**Emc4 (ER membrane protein complex subunit 4), Mus musculus [Q9CZX9]**

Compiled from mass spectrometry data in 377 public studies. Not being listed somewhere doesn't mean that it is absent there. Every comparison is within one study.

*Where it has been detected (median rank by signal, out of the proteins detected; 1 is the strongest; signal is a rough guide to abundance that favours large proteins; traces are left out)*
  cancer-associated fibroblasts [rank 1000 of 5500 (1 study)]
  gonadal adipose tissue [rank 1200 of 6400 (1 study)]
  liver-recruited macrophages [rank 1000 of 4600 (1 study)]
  kidney tubules [rank 1300 of 6100 (2 studies, 1300 to 1400)]
  pancreatic epithelial cells [rank 1300 of 5400 (1 study)]
  intestinal epithelial cells [rank 1500 of 7300 (1 study)]
  gonadal white adipocytes [rank 1600 of 7600 (1 study)]
  pancreas [rank 1800 of 7400 (2 studies, 1600 to 1900)]
  J774A.1 cells [rank 1600 of 5900 (1 study)]
  tibialis anterior muscle [rank 1200 of 3000 (1 study)]
  brain endothelial cells [rank 1600 of 5500 (3 studies, 1500 to 2200)]
  C2C12 myotubes [rank 1400 of 3800 (3 studies, 1400 to 2000)]
  colon epithelium (Mus musculus with Citrobacter rodentium) [rank 1800 of 6300 (1 study)]
  dorsal root ganglion [rank 2000 of 7900 (3 studies, 1700 to 2200)]
  Paneth cells [rank 1600 of 4600 (1 study)]
  RAW264.7 cells [rank 1800 of 5700 (2 studies, 1400 to 2100)]
  brown adipose tissue [rank 1800 of 5300 (6 studies, 1300 to 3100)]
  astrocytes [rank 2000 of 6800 (2 studies, 1300 to 2700)]
  Paneth cells (Mus musculus with Salmonella enterica) [rank 1600 of 4600 (1 study)]
  small intestine epithelium [rank 1700 of 4900 (1 study)]
  calvarial osteoblasts [rank 1700 of 4800 (1 study)]
  cortical GFP-negative cells [rank 1700 of 4700 (1 study)]
  hepatoma cells [rank 2300 of 8600 (1 study)]
  gastric epithelial cells [rank 1600 of 4400 (1 study)]
  Neuro-2a cells [rank 2100 of 6900 (3 studies, 1900 to 2100)]
  microglia [rank 2000 of 6100 (8 studies, middle half 1900 to 2200)]
  cultured microglia [rank 2200 of 7000 (1 study)]
  splenic red pulp macrophages [rank 2100 of 6400 (1 study)]
  embryonic fibroblasts [rank 2100 of 6400 (19 studies, middle half 1800 to 2700)]
  cortical neurons [rank 2100 of 6500 (4 studies, 1200 to 4400)]
  mast cells [rank 2200 of 6600 (1 study)]
  E0771 cells [rank 2100 of 6000 (1 study)]
  hepatocytes [rank 2300 of 7100 (2 studies, 1700 to 3000)]
  IMG microglial cells [rank 2400 of 7700 (2 studies, 2400 to 2500)]
  cerebellum [rank 2200 of 6000 (5 studies, 1100 to 3600)]
  immortalized bone marrow-derived macrophages [rank 2200 of 6300 (1 study)]
  subcutaneous white adipose tissue [rank 2200 of 6100 (3 studies, 1400 to 2700)]
  olfactory bulb [rank 1700 of 3600 (1 study)]
  cerebral cortex [rank 2400 of 6800 (6 studies, 1200 to 4900)]
  peritoneal macrophages [rank 2400 of 6800 (1 study)]
  primary hepatocytes [rank 2000 of 4900 (2 studies, 1700 to 2300)]
  hematopoietic progenitor cells [rank 2400 of 6600 (1 study)]
  pancreatic islets [rank 2500 of 7200 (4 studies, 2000 to 3700)]
  large intestine [rank 2500 of 7300 (1 study)]
  right ventricle [rank 2000 of 4800 (2 studies, 1800 to 2300)]
  granulosa cells [rank 1700 of 3200 (1 study)]
  macrophages [rank 2200 of 5500 (2 studies, 1400 to 2900)]
  hypothalamus [rank 2400 of 6700 (4 studies, 1700 to 4100)]
  hippocampal neurons [rank 2600 of 7300 (2 studies, 2500 to 2700)]
  BV-2 cells [rank 2500 of 7100 (2 studies, 2300 to 2800)]
  kidney [rank 2300 of 5900 (16 studies, middle half 2100 to 3000)]
  alveolar macrophages [rank 1900 of 4000 (1 study)]
  primary neurons [rank 2900 of 9200 (1 study)]
  MEF cells [rank 2200 of 5100 (1 study)]
  femur [rank 2400 of 6200 (1 study)]
  lymph node fibroblastic reticular cells [rank 1600 of 2800 (1 study)]
  muscle stem cells [rank 2300 of 5900 (2 studies, 2100 to 2600)]
  paw skin [rank 2600 of 6900 (2 studies, 2500 to 2600)]
  thoracic aorta [rank 2700 of 7900 (1 study)]
  cardiac outflow tract [rank 2400 of 6200 (1 study)]
  epididymal white adipose tissue [rank 2400 of 6200 (3 studies, 1900 to 2600)]
  adipose tissue [rank 2600 of 6500 (1 study)]
  glomeruli [rank 3100 of 9700 (1 study)]
  BMA3.1A7 cells [rank 2400 of 5500 (1 study)]
  Hepa 1-6 cells [rank 2800 of 7800 (1 study)]
  pancreatic cancer organoids [rank 2300 of 5100 (1 study)]
  gastrocnemius muscle [rank 2100 of 4100 (3 studies, 1800 to 3700)]
  GT1-7 cells [rank 2000 of 3700 (1 study)]
  forearm bone [rank 2600 of 6400 (1 study)]
  primary myoblasts [rank 2300 of 5000 (2 studies, 2100 to 2500)]
  left ventricle [rank 2200 of 4800 (3 studies, 1600 to 2400)]
  glomerulus [rank 2800 of 7200 (2 studies, 2000 to 3600)]
  bone marrow-derived macrophages [rank 2600 of 6300 (6 studies, 1700 to 5100)]
  small intestine [rank 2600 of 6000 (2 studies, 1800 to 3200)]
  KP-1 cells [rank 2000 of 3600 (1 study)]
  spinal cord macrophages [rank 3000 of 8400 (1 study)]
  NIH-3T3 cells [rank 2700 of 6800 (3 studies, 2700 to 3500)]
  C2C12 cells [rank 2600 of 6100 (2 studies, 2300 to 3000)]
  colon epithelial cells [rank 2800 of 6800 (3 studies, 2600 to 3300)]
  intestinal crypts [rank 2100 of 3800 (2 studies, 1700 to 2500)]
  liver [rank 2500 of 5400 (56 studies, middle half 1900 to 3000)]
  brainstem [rank 2400 of 5000 (2 studies, 1300 to 3500)]
  cortex [rank 2800 of 6700 (1 study)]
  bone marrow [rank 3000 of 7600 (2 studies, 1800 to 4200)]
  Hoxb8-derived macrophages [rank 2500 of 5100 (2 studies, 2400 to 2600)]
  natural killer cells [rank 2400 of 4600 (2 studies, 1700 to 3100)]
  KPK cells [rank 2200 of 3700 (1 study)]
  spinal cord stem cell cultures [rank 2500 of 4900 (1 study)]
  neocortex [rank 2600 of 5100 (1 study)]
  CD8+ T cells [rank 3000 of 6800 (10 studies, middle half 2600 to 3600)]
  bEnd.3 cells [rank 2600 of 5300 (2 studies, 1900 to 3300)]
  submandibular gland [rank 2200 of 3900 (1 study)]
  colon [rank 3400 of 8800 (3 studies, 2600 to 3400)]
  cardiomyocytes [rank 2800 of 5800 (2 studies, 2000 to 3500)]
  subcutaneous adipose tissue [rank 3400 of 8700 (1 study)]
  retina [rank 2800 of 5800 (7 studies, 1700 to 4100)]
  stomach [rank 3200 of 7700 (3 studies, 1700 to 3600)]
  thymus [rank 3300 of 7900 (2 studies, 2900 to 3600)]
  intestinal organoids [rank 2700 of 5300 (2 studies, 2600 to 2800)]
  sciatic nerve [rank 3100 of 7000 (3 studies, 2900 to 4200)]
  pelvis [rank 2900 of 6100 (1 study)]
  skeletal muscle [rank 2300 of 3800 (9 studies, middle half 2200 to 2400)]
  heart [rank 2600 of 4700 (12 studies, middle half 2200 to 3100)]
  neuroblastoma tumor [rank 3400 of 8200 (2 studies, 2600 to 4100)]
  round spermatids [rank 2700 of 5200 (1 study)]
  dentate gyrus [rank 2600 of 4700 (1 study)]
  prostate [rank 2100 of 3100 (2 studies, 2000 to 2200)]
  visceral adipose tissue [rank 3500 of 8700 (1 study)]
  ovary [rank 3300 of 7900 (1 study)]
  hippocampus [rank 3000 of 6300 (14 studies, middle half 2500 to 3400)]
  Th17 cells [rank 2100 of 3100 (1 study)]
  CD4+ T cells [rank 3200 of 7100 (4 studies, 2600 to 3500)]
  neural retina [rank 3000 of 6200 (2 studies, 2500 to 3500)]
  immortalized macrophages [rank 2700 of 4900 (1 study)]
  corpus callosum [rank 2700 of 5100 (2 studies, 2700 to 2800)]
  lung [rank 3300 of 7400 (8 studies, middle half 2900 to 3600)]
  embryonic stem cells [rank 2900 of 5600 (13 studies, middle half 2400 to 3800)]
  soleus muscle [rank 2700 of 4900 (4 studies, 2600 to 3300)]
  B16-F10 cells [rank 3400 of 7400 (1 study)]
  blastocyst [rank 2900 of 5200 (2 studies, 1600 to 4100)]
  cortical cultures [rank 2600 of 4200 (1 study)]
  MIN6 cells [rank 3600 of 8300 (1 study)]
  sperm [rank 2800 of 4700 (2 studies, 2000 to 3500)]
  back skin [rank 2400 of 3600 (1 study)]
  MutuDC cells [rank 3200 of 6400 (1 study)]
  spinal cord [rank 2900 of 5300 (2 studies, 1700 to 4200)]
  marginal zone B cells [rank 2800 of 4900 (1 study)]
  splenic marginal zone B cells [rank 2800 of 4900 (1 study)]
  activated B cells [rank 3600 of 7800 (2 studies, 3200 to 3900)]
  spleen [rank 3700 of 8200 (6 studies, 2200 to 4900)]
  LM3 cells [rank 3100 of 5800 (1 study)]
  N9 microglia [rank 3200 of 6300 (1 study)]
  fibroblasts [rank 3300 of 6400 (2 studies, 3100 to 3500)]
  liver sinusoidal endothelial cells [rank 3300 of 6500 (1 study)]
  brain [rank 3200 of 6100 (19 studies, middle half 2300 to 4100)]
  NSC-34 cells [rank 3300 of 6300 (1 study)]
  cortical cultures (Mus musculus with Human alphaherpesvirus 1) [rank 2700 of 4100 (1 study)]
  CLU177 cells [rank 2700 of 4100 (1 study)]
  pancreatic cancer cells [rank 3500 of 7100 (1 study)]
  sublingual gland [rank 2600 of 3900 (1 study)]
  activated CD4+ T cells [rank 2900 of 4600 (2 studies, 2800 to 2900)]
  spinal cord neural stem cells [rank 3100 of 5400 (1 study)]
  colon (Mus musculus with Citrobacter rodentium) [rank 2900 of 4700 (1 study)]
  spermatocytes [rank 3600 of 7000 (1 study)]
  lymph node T cells [rank 3600 of 7000 (1 study)]
  cytotoxic T cells [rank 3500 of 6700 (4 studies, 3200 to 3800)]
  Th2 cells [rank 3600 of 7200 (2 studies, 2900 to 4400)]
  gastruloids [rank 2800 of 4400 (1 study)]
  reprogrammed hepatocytes [rank 2700 of 3800 (1 study)]
  T cells [rank 3400 of 6100 (3 studies, 2600 to 3500)]
  prefrontal cortex [rank 3200 of 5600 (2 studies, 2200 to 4300)]
  tenocytes [rank 3400 of 6200 (1 study)]
  ML-1 cells [rank 3700 of 7000 (1 study)]
  peritoneal exudate cells [rank 3000 of 4700 (1 study)]
  cortical astrocytes [rank 3600 of 6500 (1 study)]
  calvaria [rank 3000 of 4600 (1 study)]
  γδT17 cells [rank 3500 of 6100 (1 study)]
  forebrain excitatory neurons [rank 3100 of 4700 (1 study)]
  forebrain [rank 4000 of 7600 (1 study)]
  peritoneal mast cells [rank 3200 of 4700 (1 study)]
  CGR8 cells [rank 3600 of 6000 (1 study)]
  B16 cells [rank 3500 of 5600 (1 study)]
  testis [rank 4300 of 8400 (3 studies, 2900 to 6900)]
  Hoxb8 progenitor cells [rank 3300 of 4800 (1 study)]
  embryo head [rank 4200 of 7400 (1 study)]
  striatum [rank 4100 of 7200 (2 studies, 3300 to 4900)]
  blood progenitor cells [rank 4500 of 8300 (1 study)]
  pericytes [rank 3500 of 5000 (1 study)]
  podocytes [rank 4300 of 7400 (1 study)]
  pluripotent stem cells [rank 4100 of 7000 (1 study)]
  lung tumor [rank 3800 of 5500 (1 study)]
  diaphragm [rank 4000 of 6100 (1 study)]
  B cells [rank 4000 of 6000 (3 studies, 2200 to 4500)]
  small cell lung cancer cells [rank 3900 of 5700 (1 study)]
  thalamus [rank 4900 of 8800 (1 study)]
  Ba/F3 cells [rank 4000 of 5700 (1 study)]
  intestine [rank 4700 of 7800 (2 studies, 4400 to 5100)]
  spermatogonia [rank 4700 of 7300 (1 study)]
  anterior presomitic mesoderm [rank 4900 of 7500 (1 study)]
  somites [rank 4900 of 7500 (1 study)]
  posterior presomitic mesoderm [rank 5100 of 7400 (1 study)]

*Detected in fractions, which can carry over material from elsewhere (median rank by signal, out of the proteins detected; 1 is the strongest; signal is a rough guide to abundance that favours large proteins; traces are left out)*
  B16-F10 cells, protein aggregates [rank 240 of 1400 (1 study)]
  GT1-7 cells, light organelle pellet [rank 840 of 3500 (1 study)]
  bone marrow, membranes [rank 1500 of 8500 (1 study)]
  GT1-7 cells, mitochondria [rank 1000 of 3400 (1 study)]
  liver, cytoplasm [rank 1800 of 6600 (1 study)]
  small intestinal epithelial cells, membranes [rank 1900 of 6400 (1 study)]

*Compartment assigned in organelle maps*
  endoplasmic reticulum [cortical neurons, primary neurons]
  endoplasmic reticulum and golgi apparatus [E14TG2a cells]

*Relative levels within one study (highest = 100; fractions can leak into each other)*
  liver 100, kidney 60, brain 45
  gonadal adipose tissue 100, subcutaneous white adipose tissue 85, brain 64, stomach 59, down to heart 26
  dorsal root ganglion 100, paw skin 69, dorsal spinal cord 59, sciatic nerve 31
  fractions of neural stem cells: nucleus 100, whole 58, cytosol 13
  fractions of 4T1 cells: 2800 g pellet 100, blebbisomes 95, large extracellular vesicles 16, motile vesicles 14, down to small extracellular vesicles 3

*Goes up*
  primary B cells from mouse lymph nodes | activated vs naive | 2.9× (n=3)
  B cells purified from lymph nodes of adult C57BL/6 mice | anti-CD40 (40 h) vs naive | 1.6× (n=3)
  B cells purified from lymph nodes of adult C57BL/6 mice | anti-IgM (40 h) vs naive | 2.5× (n=3)
  B cells purified from lymph nodes of adult C57BL/6 mice | anti-IgM + anti-CD40 (40 h) vs naive | 2.4× (n=3)
  B cells purified from lymph nodes of adult C57BL/6 mice | anti-IgM + anti-CD40 + IL-4 (40 h) vs naive | 1.9× (n=3)
  B cells purified from lymph nodes of adult C57BL/6 mice | anti-IgM + IL-4 (40 h) vs naive | 1.6× (n=3)
  cytoplasmic fraction of bone marrow cells from INR leukemic mice co-cultured with bone marrow endothelial cells | Compound 27 Elovl1 inhibitor (5 days) vs vehicle | 1.8× (n=3)
  primary CD4+ T cells from mice transduced with an empty vector | CD3/CD28 activation for 24 h vs non-stimulated, empty vector | 1.6× (n=4)
  primary CD4+ T cells from mice transduced with an empty vector | CD3/CD28 activation for 48 h vs non-stimulated, empty vector | 1.8× (n=4)
  mouse embryonic fibroblasts and early iPSC colonies during reprogramming with Yamanaka factors | CYLD-deficient vs wild-type, day 3 of reprogramming | 1.7× (n=3)
  mouse embryonic fibroblasts and early iPSC colonies during reprogramming with Yamanaka factors | CYLD-deficient vs wild-type, day 4 of reprogramming | 1.5× (n=3)
  mouse embryonic stem cell-derived gastruloids | 120 h vs 0 h | 1.6× (n=3)
  liver of C57BL/6J mice | 4 weeks vs 1 week of age | 1.6× (n=10)
  primary hepatocytes isolated from liver of adult male C57BL/6NTac mice and 2D-cultured vs liver of adult male C57BL/6NTac mice | 24 h 2D culture of primary hepatocytes vs whole liver | 1.8× (n=8)
  sorted male germ cells from mouse testis | zygotene vs leptotene spermatocytes | 1.8× (n=3)
  murine T cells | hypoxia vs normoxia, wild type | 1.5× (n=4)

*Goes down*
  oocytes isolated from mouse ovaries | postnatal day 5 vs day 2 | 1.6× (n=6)
  oocytes isolated from mouse ovaries | postnatal day 15 vs day 10 | 4.4× (n=6)
  phagosomes isolated from RAW264.7 mouse macrophages | IFN-γ activation vs resting | 3.2× (n=3)
  right ventricle of mice | Pkp2 conditional knockout vs control | 1.3× (n=5)

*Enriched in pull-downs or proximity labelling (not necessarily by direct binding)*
  streptavidin pull-downs of biotin-tetrazine clicked proteins from mouse DC2.4 dendritic cells | 10 µM sterculic acid vs vehicle, both after 100 ng/mL LPS for 24 h | 2.1× (n=3)
  streptavidin pull-downs of mitochondrial proximity-labeled proteins from dissociated kidney cells of healthy C57BL/6 mice | photocatalyst CAT-S labeling vs no-catalyst control | 2.3× (n=3)

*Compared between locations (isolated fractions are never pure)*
  Mus musculus | isolated brain endothelial cells vs full brain tissue | 3× higher (n=4)
  Mus musculus | dorsal spinal cord vs dorsal root ganglia | 1.6× lower (n=6)
  FACS-sorted cells from mouse embryonic stem cell-derived gastruloids | BFP-positive vs reporter-negative cells | 1.8× lower (n=3)
  Mus musculus | liver vs brain | 2.2× higher (n=2)
  Mus musculus nuclear extract | lung vs liver, ZT7 | 2.1× lower (n=3)
  Mus musculus nuclear extract | lung vs liver, ZT10 | 2× lower (n=3)
  mouse neural stem cells | nucleus vs cytosol | 7.4× higher (n=4)

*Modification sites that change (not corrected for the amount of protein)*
  S36 phosphorylation (Q5J8M3): Erk1-knockout, Erk2-null mouse embryonic stem cells expressing analogue-sensitive Erk2 Q103A and inducible cRAF-ErT2 | 4OHT induction of cRAF-ErT2 (2 h) vs non-induced, both with DMSO | 2.1× higher (n=3)
  S36 phosphorylation (Q5J8M3): Erk1-knockout, Erk2-null mouse embryonic stem cells expressing analogue-sensitive Erk2 Q103A and inducible cRAF-ErT2 | 1-NM-PP1 vs DMSO pretreatment, both with 4OHT induction | 2.5× lower (n=3)
  S36 phosphorylation (Q9CZX9): liver of mice | long-acting glucagon analogue vs vehicle, chow diet | 6× higher (n=4)
  S36 phosphorylation (Q9CZX9): liver of mice | long-acting glucagon analogue vs vehicle, wild type on high-fat diet | 4.8× higher (n=4)
  S56 phosphorylation (Q9CZX9): quiescent primary lung fibroblasts from mice, grown to confluence in culture | 450 mOsm/l medium vs 350 mOsm/l control, both at 37 °C | 2.2× lower (n=2)